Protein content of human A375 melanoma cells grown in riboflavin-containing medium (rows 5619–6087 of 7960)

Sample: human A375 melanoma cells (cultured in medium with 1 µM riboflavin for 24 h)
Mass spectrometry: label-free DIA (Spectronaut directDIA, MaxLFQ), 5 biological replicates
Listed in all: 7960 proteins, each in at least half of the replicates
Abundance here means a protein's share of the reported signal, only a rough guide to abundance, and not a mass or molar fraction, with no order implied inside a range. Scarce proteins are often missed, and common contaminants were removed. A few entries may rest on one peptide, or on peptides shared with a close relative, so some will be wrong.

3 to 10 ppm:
gene	description
AAMDC	Mth938 domain-containing protein
ABAT	4-aminobutyrate aminotransferase, mitochondrial
ABHD17C	Alpha/beta hydrolase domain-containing protein 17C
ABHD5	1-acylglycerol-3-phosphate O-acyltransferase ABHD5
ABL1	Tyrosine-protein kinase ABL1
ACADS	Short-chain specific acyl-CoA dehydrogenase, mitochondrial
ACP5	Tartrate-resistant acid phosphatase type 5
ACYP2	Acylphosphatase-2
ADA	Adenosine deaminase
ADAM15	Disintegrin and metalloproteinase domain-containing protein 15
ADAM17	Disintegrin and metalloproteinase domain-containing protein 17
ADAM19	Disintegrin and metalloproteinase domain-containing protein 19
ADAT1	tRNA-specific adenosine deaminase 1
ADD2	Beta-adducin
AGGF1	Angiogenic factor with G patch and FHA domains 1
AGO1	Protein argonaute-1
AGRN	Agrin
AJUBA	LIM domain-containing protein ajuba
AKT1	RAC-alpha serine/threonine-protein kinase
ALDH1A2	Retinal dehydrogenase 2
ALKBH1	Nucleic acid dioxygenase ALKBH1
ALKBH7	Alpha-ketoglutarate-dependent dioxygenase alkB homolog 7, mitochondrial
AMMECR1	Nuclear protein AMMECR1
AMOT	Angiomotin
ANGEL2	Protein angel homolog 2
ANKIB1	Ankyrin repeat and IBR domain-containing protein 1
ANKMY2	Ankyrin repeat and MYND domain-containing protein 2
AP4E1	AP-4 complex subunit epsilon-1
AP5B1	AP-5 complex subunit beta-1
APLP2	Amyloid beta precursor like protein 2
APOBEC3B	DNA dC->dU-editing enzyme APOBEC-3B
APOBEC3G	DNA dC->dU-editing enzyme APOBEC-3G
APOL2	Apolipoprotein L2
APP	Amyloid-beta precursor protein
ARHGAP11A	Rho GTPase-activating protein 11A
ARHGAP29	Rho GTPase-activating protein 29
ARHGEF10	Rho guanine nucleotide exchange factor 10
ARID5B	AT-rich interactive domain-containing protein 5B
ARMC5	Armadillo repeat-containing protein 5
ARNT	Aryl hydrocarbon receptor nuclear translocator
ATF7	Cyclic AMP-dependent transcription factor ATF-7
ATP5PD	ATP synthase peripheral stalk subunit d, mitochondrial
ATP5PF	ATP synthase peripheral stalk subunit F6, mitochondrial
B3GLCT	Beta-1,3-glucosyltransferase
B9D1	B9 domain-containing protein 1
BCL2L2	Bcl-2-like protein 2
BECN1	Beclin-1
BEND3	BEN domain-containing protein 3
BLM	RecQ-like DNA helicase BLM
BLTP2	Bridge-like lipid transfer protein family member 2
BMP2K	BMP-2-inducible protein kinase
BOLA3	BolA-like protein 3
BRAP	BRCA1-associated protein
BRCA1	Breast cancer type 1 susceptibility protein
BTBD2	BTB/POZ domain-containing protein 2
C19orf53	Leydig cell tumor 10 kDa protein homolog
C1GALT1C1	C1GALT1-specific chaperone 1
CA5B	Carbonic anhydrase 5B, mitochondrial
CAMLG	Guided entry of tail-anchored proteins factor CAMLG
CARMIL1	F-actin-uncapping protein LRRC16A
CCNC	Cyclin-C
CDC25C	M-phase inducer phosphatase 3
CEP76	Centrosomal protein of 76 kDa
CEP78	Centrosomal protein of 78 kDa
CFAP36	Cilia- and flagella-associated protein 36
CFAP97	Cilia- and flagella-associated protein 97
CHD9	Chromodomain-helicase-DNA-binding protein 9
CHEK2	Serine/threonine-protein kinase Chk2
CHPF2	Chondroitin sulfate glucuronyltransferase
CLMN	Calmin
CLN3	Battenin
CLN5	Bis(monoacylglycero)phosphate synthase CLN5
CLSPN	Claspin
CMTM4	CKLF-like MARVEL transmembrane domain-containing protein 4
CNOT6	CCR4-NOT transcription complex subunit 6
COA1	Cytochrome c oxidase assembly factor 1 homolog
COL13A1	Collagen alpha-1(XIII) chain
COP1	E3 ubiquitin-protein ligase COP1
COQ9	Ubiquinone biosynthesis protein COQ9, mitochondrial
COX17	Cytochrome c oxidase copper chaperone
CPA4	Carboxypeptidase A4
CRCP	DNA-directed RNA polymerase III subunit RPC9
CSNK1G3	Casein kinase I isoform gamma-3
CTCF	Transcriptional repressor CTCF
CUEDC1	CUE domain-containing protein 1
CUL7	Cullin-7
CUTC	Copper homeostasis protein cutC homolog
CYP27B1	25-hydroxyvitamin D-1 alpha hydroxylase, mitochondrial
DAP	Death-associated protein 1
DCP1B	mRNA-decapping enzyme 1B
DCP2	m7GpppN-mRNA hydrolase
DDHD1	Phospholipase DDHD1
DHDDS	Dehydrodolichyl diphosphate synthase complex subunit DHDDS
DMAC2L	ATP synthase subunit s, mitochondrial
DNA2	DNA replication ATP-dependent helicase/nuclease DNA2
DNAJA4	DnaJ homolog subfamily A member 4
DNAJC16	DnaJ homolog subfamily C member 16
DNAJC30	DnaJ homolog subfamily C member 30, mitochondrial
DNM3	Dynamin-3
DNMT3A	DNA (cytosine-5)-methyltransferase 3A
DPAGT1	UDP-N-acetylglucosamine--dolichyl-phosphate N-acetylglucosaminephosphotransferase
DUSP14	Dual specificity protein phosphatase 14
DVL2	Segment polarity protein dishevelled homolog DVL-2
EEF1AKMT4	EEF1A lysine methyltransferase 4
EEF2K	Eukaryotic elongation factor 2 kinase
EGFR	Epidermal growth factor receptor
ELAVL2	ELAV-like protein 2
ELF2	ETS-related transcription factor Elf-2
ELK3	ETS domain-containing protein Elk-3
ELP5	Elongator complex protein 5
EMILIN1	EMILIN-1
EPC2	Enhancer of polycomb homolog 2
EPHA3	Ephrin type-A receptor 3
EPN2	Epsin-2
EPS8L2	Epidermal growth factor receptor kinase substrate 8-like protein 2
ESS2	Splicing factor ESS-2 homolog
ETNK1	Ethanolamine kinase 1
ETS1	Protein C-ets-1
ETV6	Transcription factor ETV6
EXOC6B	Exocyst complex component 6B
FABP7	Fatty acid-binding protein, brain
FADS3	Fatty acid desaturase 3
FAM114A1	Protein NOXP20
FAM136A	Protein FAM136A
FAM169A	Soluble lamin-associated protein of 75 kDa
FAM174A	Membrane protein FAM174A
FAM3A	Protein FAM3A
FASTKD3	FAST kinase domain-containing protein 3, mitochondrial
FBXL20	F-box/LRR-repeat protein 20
FCHO2	F-BAR domain only protein 2
FHL1	Four and a half LIM domains protein 1
FOXJ3	Forkhead box protein J3
FYCO1	FYVE and coiled-coil domain-containing protein 1
FZD2	Frizzled-2
GABARAPL1	Gamma-aminobutyric acid receptor-associated protein-like 1
GCAT	2-amino-3-ketobutyrate coenzyme A ligase, mitochondrial
GEMIN2	Gem-associated protein 2
GEN1	Flap endonuclease GEN homolog 1
GLMP	Glycosylated lysosomal membrane protein
GLRX5	Glutaredoxin-related protein 5, mitochondrial
GNAI1	Guanine nucleotide-binding protein G(i) subunit alpha-1
GNG5	Guanine nucleotide-binding protein G(I)/G(S)/G(O) subunit gamma-5
GOLM1	Golgi membrane protein 1
GON4L	GON-4-like protein
GORASP2	Golgi reassembly-stacking protein 2
GPR89A/GPR89B	Golgi pH regulator A
GSDMA	Gasdermin-A
GSTCD	Glutathione S-transferase C-terminal domain-containing protein
GTF2E1	General transcription factor IIE subunit 1
HASPIN	Serine/threonine-protein kinase haspin
HDAC6	Protein deacetylase HDAC6
HDAC8	Histone deacetylase 8
HDDC3	Guanosine-3',5'-bis(diphosphate) 3'-pyrophosphohydrolase MESH1
HEATR6	HEAT repeat-containing protein 6
HELB	DNA helicase B
HINT3	Adenosine 5'-monophosphoramidase HINT3
HLCS	Biotin--protein ligase
HMGCL	Hydroxymethylglutaryl-CoA lyase, mitochondrial
HS6ST3	Heparan-sulfate 6-O-sulfotransferase 3
HYLS1	Centriolar and ciliogenesis-associated protein HYLS1
ID1	DNA-binding protein inhibitor ID-1
IFI30	Gamma-interferon-inducible lysosomal thiol reductase
IFI44	Interferon-induced protein 44
IFITM3	Interferon-induced transmembrane protein 3
IFT172	Intraflagellar transport protein 172 homolog
IGFBP2	Insulin-like growth factor-binding protein 2
IGSF8	Immunoglobulin superfamily member 8
IKBKG	NF-kappa-B essential modulator
IL1RAP	Interleukin-1 receptor accessory protein
ILRUN	Protein ILRUN
IMMP2L	Mitochondrial inner membrane protease subunit 2
ING1	Inhibitor of growth protein 1
ING3	Inhibitor of growth protein 3
INIP	SOSS complex subunit C
IPPK	Inositol-pentakisphosphate 2-kinase
IQSEC1	IQ motif and SEC7 domain-containing protein 1
JAK1	Tyrosine-protein kinase JAK1
JMJD4	2-oxoglutarate and iron-dependent oxygenase JMJD4
JPH1	Junctophilin-1
KDM5A	Lysine-specific demethylase 5A
KIAA0319L	Dyslexia-associated protein KIAA0319-like protein
KIFC3	Kinesin-like protein KIFC3
KLHDC2	Kelch domain-containing protein 2
KLHL12	Kelch-like protein 12
KLHL7	Kelch-like protein 7
KMT2B	Histone-lysine N-methyltransferase 2B
LARP1B	La-related protein 1B
LCOR	Ligand-dependent corepressor
LDLRAP1	Low density lipoprotein receptor adapter protein 1
LIMD1	LIM domain-containing protein 1
LIN37	Protein lin-37 homolog
LIN54	Protein lin-54 homolog
LIPA	Lysosomal acid lipase/cholesteryl ester hydrolase
LPIN1	Phosphatidate phosphatase LPIN1
LYN	Tyrosine-protein kinase Lyn
MACIR	Macrophage immunometabolism regulator
MAFG	Transcription factor MafG
MAGEA9	Melanoma-associated antigen 9
MAML2	Mastermind-like protein 2
MAN1A2	Mannosyl-oligosaccharide 1,2-alpha-mannosidase IB
MAP1A	Microtubule-associated protein 1A
MAP2K5	Dual specificity mitogen-activated protein kinase kinase 5
MAP3K11	Mitogen-activated protein kinase kinase kinase 11
MAP4K3	Mitogen-activated protein kinase kinase kinase kinase 3
MAPK9	Mitogen-activated protein kinase 9
MAPKAPK3	MAP kinase-activated protein kinase 3
MAPKBP1	Mitogen-activated protein kinase-binding protein 1
MARS2	Methionine--tRNA ligase, mitochondrial
MBD1	Methyl-CpG-binding domain protein 1
MCUR1	Mitochondrial calcium uniporter regulator 1
MED13L	Mediator of RNA polymerase II transcription subunit 13-like
MET	Hepatocyte growth factor receptor
METTL17	Ribosome assembly protein METTL17, mitochondrial
MFSD12	Major facilitator superfamily domain-containing protein 12
MGA	MAX gene-associated protein
MGLL	Monoglyceride lipase
Mgu	Uroporphyrinogen-III synthase
MICU2	Calcium uptake protein 2, mitochondrial
MIS12	Protein MIS12 homolog
MKS1	Tectonic-like complex member MKS1
MLST8	Target of rapamycin complex subunit LST8
MMS22L	Protein MMS22-like
MON1B	Vacuolar fusion protein MON1 homolog B
MRFAP1L2	MORF4 family associated protein 1 like 2
MRPL52	Large ribosomal subunit protein mL52
MSMO1	Methylsterol monooxygenase 1
MT-CO1	Cytochrome c oxidase subunit 1
MT2A	Metallothionein-2
MTCH1	Mitochondrial carrier homolog 1
MTERF4	Transcription termination factor 4, mitochondrial
MTF2	Metal-response element-binding transcription factor 2
MTFMT	Methionyl-tRNA formyltransferase, mitochondrial
MTMR10	Myotubularin-related protein 10
MTRES1	Mitochondrial transcription rescue factor 1
MUL1	Mitochondrial ubiquitin ligase activator of NFKB 1
MYCBP2	E3 ubiquitin-protein ligase MYCBP2
MYEF2	Myelin expression factor 2
NAA80	N-alpha-acetyltransferase 80
NAB1	NGFI-A-binding protein 1
NABP1	SOSS complex subunit B2
NANP	N-acylneuraminate-9-phosphatase
NAT14	Probable N-acetyltransferase 14
NAV1	Neuron navigator 1
NAXD	ATP-dependent (S)-NAD(P)H-hydrate dehydratase
NCOA3	Nuclear receptor coactivator 3
NCOA7	Nuclear receptor coactivator 7
NEK6	Serine/threonine-protein kinase Nek6
NGLY1	Peptide-N(4)-(N-acetyl-beta-glucosaminyl)asparagine amidase
NHEJ1	Non-homologous end-joining factor 1
NIPA1	Magnesium transporter NIPA1
NKAPD1	Uncharacterized protein NKAPD1
NKX2-5	Homeobox protein Nkx-2.5
NLRP1	NACHT, LRR and PYD domains-containing protein 1
NLRX1	NLR family member X1
NMT2	Glycylpeptide N-tetradecanoyltransferase 2
NOL4L	Nucleolar protein 4-like
NOTCH1	Neurogenic locus notch homolog protein 1
NPEPL1	Probable aminopeptidase NPEPL1
NTAN1	Protein N-terminal asparagine amidohydrolase
NUDT12	NAD-capped RNA hydrolase NUDT12
OARD1	ADP-ribose glycohydrolase OARD1
OIP5	Protein Mis18-beta
ORC4	Origin recognition complex subunit 4
ORMDL3	ORM1-like protein 3
OS9	Protein OS-9
OSBPL5	Oxysterol-binding protein-related protein 5
P3H2	Prolyl 3-hydroxylase 2
PAM	Peptidyl-glycine alpha-amidating monooxygenase
PAN2	PAN2-PAN3 deadenylation complex catalytic subunit PAN2
PANX1	Pannexin-1
PARP10	Protein mono-ADP-ribosyltransferase PARP10
PARS2	Probable proline--tRNA ligase, mitochondrial
PCBD1	Pterin-4-alpha-carbinolamine dehydratase
PCBD2	Pterin-4-alpha-carbinolamine dehydratase 2
PCCB	Propionyl-CoA carboxylase beta chain, mitochondrial
PCNT	Pericentrin
PCYOX1L	Prenylcysteine oxidase 1-like
PDK3	[Pyruvate dehydrogenase (acetyl-transferring)] kinase isozyme 3, mitochondrial
PDP2	[Pyruvate dehydrogenase [acetyl-transferring]]-phosphatase 2, mitochondrial
PDSS1	All trans-polyprenyl-diphosphate synthase PDSS1
PET100	Protein PET100 homolog, mitochondrial
PEX14	Peroxisomal membrane protein PEX14
PEX6	Peroxisomal ATPase PEX6
PGPEP1	Pyroglutamyl-peptidase 1
PHKA2	Phosphorylase b kinase regulatory subunit alpha, liver isoform
PIAS2	E3 SUMO-protein ligase PIAS2
PICK1	PRKCA-binding protein
PIK3CA	Phosphatidylinositol 4,5-bisphosphate 3-kinase catalytic subunit alpha isoform
PIK3R2	Phosphatidylinositol 3-kinase regulatory subunit beta
PIP5K1A	Phosphatidylinositol 4-phosphate 5-kinase type-1 alpha
PISD	Phosphatidylserine decarboxylase proenzyme, mitochondrial
PJA2	E3 ubiquitin-protein ligase Praja-2
PLCD3	1-phosphatidylinositol 4,5-bisphosphate phosphodiesterase delta-3
PLP1	Myelin proteolipid protein
PLPP1	Phospholipid phosphatase 1
PLPP6	Polyisoprenoid diphosphate/phosphate phosphohydrolase PLPP6
PLXNA1	Plexin-A1
PMAIP1	Phorbol-12-myristate-13-acetate-induced protein 1
POC5	Centrosomal protein POC5
POLD4	DNA polymerase delta subunit 4
POLR2M	DNA-directed RNA polymerase II subunit GRINL1A
POMK	Protein O-mannose kinase
PPP1R21	Protein phosphatase 1 regulatory subunit 21
PPP3CB	Serine/threonine-protein phosphatase 2B catalytic subunit beta isoform
PPTC7	Protein phosphatase PTC7 homolog
PRMT9	Protein arginine N-methyltransferase 9
PRORP	Mitochondrial ribonuclease P catalytic subunit
PRR14	Proline-rich protein 14
PSRC1	Proline/serine-rich coiled-coil protein 1
PTP4A1	Protein tyrosine phosphatase type IVA 1
PTPMT1	Phosphatidylglycerophosphatase and protein-tyrosine phosphatase 1
PTPRA	Receptor-type tyrosine-protein phosphatase alpha
PTPRF	Receptor-type tyrosine-protein phosphatase F
PTPRG	Receptor-type tyrosine-protein phosphatase gamma
PTPRJ	Receptor-type tyrosine-protein phosphatase eta
PTS	6-pyruvoyl tetrahydrobiopterin synthase
PVR	Poliovirus receptor
QRSL1	Glutamyl-tRNA(Gln) amidotransferase subunit A, mitochondrial
R3HCC1L	Coiled-coil domain-containing protein R3HCC1L
RAB11FIP2	Rab11 family-interacting protein 2
RAB20	Ras-related protein Rab-20
RAB22A	Ras-related protein Rab-22A
RAB2B	Ras-related protein Rab-2B
RAB39A	Ras-related protein Rab-39A
RABEP2	Rab GTPase-binding effector protein 2
RABL2A/RABL2B	Rab-like protein 2A
RAD9A	Cell cycle checkpoint control protein RAD9A
RALBP1	RalA-binding protein 1
RBL1	Retinoblastoma-like protein 1
RBM47	RNA-binding protein 47
RBM4B	RNA-binding protein 4B
RBSN	Rabenosyn-5
RECQL4	ATP-dependent DNA helicase Q4
REL	Proto-oncogene c-Rel
REPIN1	DNA-binding protein REPIN1
RETREG2	Reticulophagy regulator 2
RGL2	Ral guanine nucleotide dissociation stimulator-like 2
RHOF	Rho-related GTP-binding protein RhoF
RILPL2	RILP-like protein 2
RMND5A	E3 ubiquitin-protein transferase RMND5A
RNF10	E3 ubiquitin-protein ligase RNF10
RNF13	E3 ubiquitin-protein ligase RNF13
RNF169	E3 ubiquitin-protein ligase RNF169
RNF187	E3 ubiquitin-protein ligase RNF187
RNF7	RING-box protein 2
RPS6KA5	Ribosomal protein S6 kinase alpha-5
RPS6KB2	Ribosomal protein S6 kinase beta-2
RSBN1L	Lysine-specific demethylase RSBN1L
RYBP	RING1 and YY1-binding protein
S100A1	Protein S100-A1
SASH1	SAM and SH3 domain-containing protein 1
SDHAF3	Succinate dehydrogenase assembly factor 3, mitochondrial
SECISBP2	Selenocysteine insertion sequence-binding protein 2
SECISBP2L	Selenocysteine insertion sequence-binding protein 2-like
SELENOF	Selenoprotein F
SERF2	Small EDRK-rich factor 2
SERINC3	Serine incorporator 3
SFRP1	Secreted frizzled-related protein 1
SHTN1	Shootin-1
SINHCAF	SIN3-HDAC complex-associated factor
SIRT2	NAD-dependent protein deacetylase sirtuin-2
SIRT5	NAD-dependent protein deacylase sirtuin-5, mitochondrial
SIX4	Homeobox protein SIX4
SLC19A1	Reduced folate transporter
SLC25A14	Brain mitochondrial carrier protein 1
SLC25A29	Mitochondrial basic amino acids transporter
SLC25A30	Kidney mitochondrial carrier protein 1
SLC25A40	Mitochondrial glutathione transporter SLC25A40
SLC35F6	Solute carrier family 35 member F6
SLC46A1	Proton-coupled folate transporter
SLC7A6OS	Probable RNA polymerase II nuclear localization protein SLC7A6OS
SLC9A6	Sodium/hydrogen exchanger 6
SMARCAL1	SWI/SNF-related matrix-associated actin-dependent regulator of chromatin subfamily A-like protein 1
SMDT1	Essential MCU regulator, mitochondrial
SNAP23	Synaptosomal-associated protein 23
SNAPC1	snRNA-activating protein complex subunit 1
SNAPC2	snRNA-activating protein complex subunit 2
SNX11	Sorting nexin-11
SNX33	Sorting nexin-33
SP110	Sp110 nuclear body protein
SP3	Transcription factor Sp3
SPC24	Kinetochore protein Spc24
SPG7	Mitochondrial inner membrane m-AAA protease component paraplegin
SPOP	Speckle-type POZ protein
SQOR	Sulfide:quinone oxidoreductase, mitochondrial
SREBF1	Sterol regulatory element-binding protein 1
SRSF8	Serine/arginine-rich splicing factor 8
STAM	Signal transducing adapter molecule 1
STBD1	Starch-binding domain-containing protein 1
STK39	STE20/SPS1-related proline-alanine-rich protein kinase
STOML1	Stomatin-like protein 1
STRA6	Receptor for retinol uptake STRA6
SUFU	Suppressor of fused homolog
SUMO2	Small ubiquitin-related modifier 2
TAB3	TGF-beta-activated kinase 1 and MAP3K7-binding protein 3
TADA2B	Transcriptional adapter 2-beta
TANC1	Protein TANC1
TBL1X	F-box-like/WD repeat-containing protein TBL1X
TCEAL1	Transcription elongation factor A protein-like 1
TCF25	Ribosome quality control complex subunit TCF25
TDP1	Tyrosyl-DNA phosphodiesterase 1
TEFM	Transcription elongation factor, mitochondrial
TFE3	Transcription factor E3
TGFB1I1	Transforming growth factor beta-1-induced transcript 1 protein
THNSL1	Threonine synthase-like 1
THOC7	THO complex subunit 7
TLE5	TLE family member 5
TLK2	Serine/threonine-protein kinase tousled-like 2
TMEM106B	Transmembrane protein 106B
TMEM147	BOS complex subunit TMEM147
TMEM184C	Transmembrane protein 184C
TMEM186	Transmembrane protein 186
TMEM41B	Transmembrane protein 41B
TMPPE	Transmembrane protein with metallophosphoesterase domain
TMUB2	Transmembrane and ubiquitin-like domain-containing protein 2
TNFAIP2	Tumor necrosis factor alpha-induced protein 2
TNRC6C	Trinucleotide repeat-containing gene 6C protein
TOMM40L	Mitochondrial import receptor subunit TOM40B
TRAF7	E3 ubiquitin-protein ligase TRAF7
TRAPPC10	Trafficking protein particle complex subunit 10
TRAPPC9	Trafficking protein particle complex subunit 9
TRIM14	Tripartite motif-containing protein 14
TRIM3	Tripartite motif-containing protein 3
TRIM41	E3 ubiquitin-protein ligase TRIM41
TRIM5	Tripartite motif-containing protein 5
TRPS1	Zinc finger transcription factor Trps1
TTC13	Tetratricopeptide repeat protein 13
TTC39C	Tetratricopeptide repeat protein 39C
TWNK	Twinkle mtDNA helicase
TXNDC11	Thioredoxin domain-containing protein 11
TXNL4B	Thioredoxin-like protein 4B
TXNRD2	Thioredoxin reductase 2, mitochondrial
TYW5	tRNA wybutosine-synthesizing protein 5
UBE2F	NEDD8-conjugating enzyme UBE2F
UBE2J2	Ubiquitin-conjugating enzyme E2 J2
UNC93B1	Protein unc-93 homolog B1
UNK	RING finger protein unkempt homolog
UQCC4	Ubiquinol-cytochrome c reductase complex assembly factor 4
USP16	Ubiquitin carboxyl-terminal hydrolase 16
VARS2	Valine--tRNA ligase, mitochondrial
VPS8	Vacuolar protein sorting-associated protein 8 homolog
WDCP	WD repeat and coiled-coil-containing protein
WDFY1	WD repeat and FYVE domain-containing protein 1
WDFY2	WD repeat and FYVE domain-containing protein 2
WDR20	WD repeat-containing protein 20
WDR45B	WD repeat domain phosphoinositide-interacting protein 3
WDR62	WD repeat-containing protein 62
WDR7	WD repeat-containing protein 7
WDR76	WD repeat-containing protein 76
WDR83	WD repeat domain-containing protein 83
WDR89	WD repeat-containing protein 89
WFS1	Wolframin
WWP2	NEDD4-like E3 ubiquitin-protein ligase WWP2
XPA	DNA repair protein complementing XP-A cells
XPC	DNA repair protein complementing XP-C cells
YBEY	Endoribonuclease YbeY
ZBTB11	Zinc finger and BTB domain-containing protein 11
ZBTB8OS	Protein archease
ZDHHC17	Palmitoyltransferase ZDHHC17
ZFYVE19	Abscission/NoCut checkpoint regulator
ZFYVE27	Protrudin
ZHX3	Zinc fingers and homeoboxes protein 3
ZNF143	Zinc finger protein 143
ZNF462	Zinc finger protein 462
ZNF532	Zinc finger protein 532
ZNF580	Zinc finger protein 580
ZNF830	Zinc finger protein 830
ZNHIT1	Zinc finger HIT domain-containing protein 1
ZWINT	Outer kinetochore KNL1 complex subunit ZWINT